**ZMO1949 – Ribosyldihydronicotinamide dehydrogenase (Quinone) in Zymomonas mobilis**

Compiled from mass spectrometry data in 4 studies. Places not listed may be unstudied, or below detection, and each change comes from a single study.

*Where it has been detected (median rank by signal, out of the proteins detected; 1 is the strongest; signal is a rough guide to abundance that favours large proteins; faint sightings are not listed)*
cultured cells [no. 1000 of 1600 (1 study)]

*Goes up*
aerobic vs anaerobic growth, rich medium, stationary phase, in Zymomonas mobilis ZM4 cells grown in rich medium with glucose: 2.9-fold (n=3)
100% hydrolysate vs minimal medium, in Zymomonas mobilis ZM4 cultures grown anaerobically: 2.4-fold (n=3)

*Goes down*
cellobiose-adapted growth vs glucose growth, in cell pellets of Zymomonas mobilis ZM4 expressing Caulobacter crescentus glycosyl hydrolase GH3: 14-fold (n=3)